# Emc10, ER membrane protein complex subunit 10 in Rattus norvegicus [Q6AYH6]

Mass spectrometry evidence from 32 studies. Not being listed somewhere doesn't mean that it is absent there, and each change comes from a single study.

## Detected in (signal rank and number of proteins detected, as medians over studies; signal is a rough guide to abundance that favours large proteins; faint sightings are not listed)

kidney | rank 1400 of 7300 (3 studies, 1200 to 3600)
atrial cardiomyocytes | rank 1300 of 4400 (1 study)
spinal cord | rank 1500 of 4900 (3 studies, 1500 to 4000)
glomerulus | rank 1900 of 6200 (1 study)
kidney tubules | rank 2000 of 5900 (1 study)
INS-1 832/13 cells | rank 1500 of 3200 (1 study)
heart | rank 2200 of 6700 (1 study)
oligodendrocyte precursor cells | rank 1600 of 3400 (1 study)
spleen | rank 1500 of 2600 (1 study)
liver | rank 1800 of 3600 (4 studies, 1000 to 1900)
R28 cells | rank 2000 of 4200 (1 study)
submandibular gland | rank 2100 of 4700 (1 study)
bone marrow mesenchymal stromal cells | rank 2800 of 7300 (1 study)
heart left ventricle | rank 1900 of 3400 (1 study)
cardiomyocytes | rank 2400 of 4700 (2 studies, 1600 to 3200)
NR8383 cells | rank 2800 of 6000 (1 study)
cortical neurons | rank 2400 of 4700 (1 study)
testis | rank 2000 of 2900 (1 study)
INS-1E cells | rank 3900 of 10000 (1 study)
cerebellum molecular layer | rank 2800 of 5100 (1 study)
hippocampus | rank 3200 of 6800 (4 studies, 2500 to 3700)
brain | rank 2900 of 5500 (2 studies, 2000 to 3900)
neurointermediate lobe of pituitary | rank 3700 of 7400 (2 studies, 3200 to 4200)
primitive heart tube | rank 3700 of 7100 (1 study)
INS-1 cells | rank 3000 of 4600 (1 study)
cerebellar white matter | rank 3200 of 4900 (1 study)
heart primordium | rank 4000 of 7200 (1 study)
frontal cortex | rank 4400 of 6700 (1 study)

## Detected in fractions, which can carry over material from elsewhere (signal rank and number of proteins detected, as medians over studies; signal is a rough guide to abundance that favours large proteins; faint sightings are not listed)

INS-1E cells, membranes | rank 2300 of 9300 (1 study)

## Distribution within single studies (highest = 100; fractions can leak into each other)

liver 100, kidney 52, spleen 44, brain 30, down to testis 23
fractions of INS-1E cells: membranes 100, whole 51, nucleus 20

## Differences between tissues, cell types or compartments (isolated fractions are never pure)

membrane fraction vs total lysate, in Rattus norvegicus INS-1E cells: 1.6x higher (n=3)
nucleus vs total lysate, in Rattus norvegicus INS-1E cells: 2.5x lower (n=3)
kidney vs lung, in Rattus norvegicus: 2.2x higher (n=8, technical repeats)
liver vs brain, in Rattus norvegicus: 3.1x higher (n=8, technical repeats)